# Protein KRBA1 (KRBA1) in Homo sapiens [A5PL33]

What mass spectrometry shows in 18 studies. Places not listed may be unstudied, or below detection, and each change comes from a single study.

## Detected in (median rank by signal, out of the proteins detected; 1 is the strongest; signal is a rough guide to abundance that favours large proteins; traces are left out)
  ES-2 cells — no. 2100 of 4800 (1 study)
  A2780 cells — no. 2100 of 4900 (1 study)
  IGROV1 cells — no. 2700 of 5200 (1 study)
  JHOC-5 cells — no. 2900 of 5100 (1 study)
  lymphoma cell lines — no. 3900 of 9100 (1 study)
  OVSAHO cells — no. 2900 of 5000 (1 study)
  SK-OV-3 cells — no. 3100 of 4900 (1 study)
  DAOY cells — no. 4200 of 7000 (1 study)
  iPSC-derived astrocytes (Homo sapiens with JC polyomavirus) — no. 4900 of 7600 (1 study)
  HEK293T cells — no. 5700 of 9200 (2 studies, 5300 to 6200)

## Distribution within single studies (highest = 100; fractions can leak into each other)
  bone cancer cell lines 100, autonomic ganglia cancer cell lines 49, pleura cancer cell lines 42
  SK-BR-3 cells 100, HCC1569 cells 87, BT-549 cells 54, HCC1187 cells 52, down to MCF7 cells 36
  COG-LL-402h cells 100, MOLT-4 cells 99, COG-LL-355h cells 85, HPB-ALL cells 83, down to 697 cells 20

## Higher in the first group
  human HEK293T cells | MLN4924 vs DMSO in complete medium | 2× (n=4)
  human HEK293T cells | MLN4924 vs DMSO in cysteine-free medium | 1.7× (n=4)
  early-stage non-small cell lung cancer tumours | large cell neuroendocrine carcinoma vs adenocarcinoma | 1.4× (n=10)

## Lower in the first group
  human MIA PaCa-2 pancreatic cancer cells | JPH203 vs untreated | 1.7× (n=3)

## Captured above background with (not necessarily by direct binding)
  anti-IgG, anti-CXXC1 and anti-SETD1 immunoprecipitations from human multiple myeloma cells | CXXC1 pull-down vs IgG control | quantified only in CXXC1 IP (n=4)

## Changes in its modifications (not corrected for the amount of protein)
  K160 acetylation (A5PL33): human HAP1 cells | HDAC3 knockout with catalytically inactive HDAC3 vs wild type | 1.5× higher (n=3)
  S101 phosphorylation (A5PL33): human RPE-1 retinal pigment epithelial cells | DYRK1A(WT)-SFB overexpression vs parental | 1.7× higher (n=4)
  S101 phosphorylation (A5PL33): human RPE-1 retinal pigment epithelial cells | kinase-dead DYRK1A(K188R)-SFB vs wild-type DYRK1A-SFB overexpression | 1.9× lower (n=4)
  S182 phosphorylation (A5PL33): human SU-DHL-4 cells | additional 10% serum (10 min) vs untreated | 17× lower (n=4)
  S202 phosphorylation (A5PL33): human BL-2 Burkitt lymphoma cells | 30 min anti-IgM stimulation vs unstimulated, both with DMSO solvent | 1.5× higher (n=2)
  S253 phosphorylation (A5PL33): human BL-2 Burkitt lymphoma cells | 30 min anti-IgM stimulation vs unstimulated, both with DMSO solvent | 1.4× higher (n=2)
  S253 phosphorylation (A5PL33): human ML-1 cells | 10% serum (10 min) vs untreated | 1.6× higher (n=4)
  S253 phosphorylation (A5PL33): human pancreatic ductal adenocarcinoma cells | copanlisib (24 h) vs vehicle control (24 h) | 2× higher (n=3)
  S355 phosphorylation (A5PL33): human pancreatic ductal adenocarcinoma cells | copanlisib (24 h) vs vehicle control (24 h) | 1.7× higher (n=3)
  S355 phosphorylation (A5PL33): human RPE-1 retinal pigment epithelial cells | kinase-dead DYRK1A(K188R)-SFB vs wild-type DYRK1A-SFB overexpression | 1.6× lower (n=4)
  T180 phosphorylation (A5PL33): human BT-474 cells | 10% serum (10 min) vs untreated | 5.1× lower (n=4)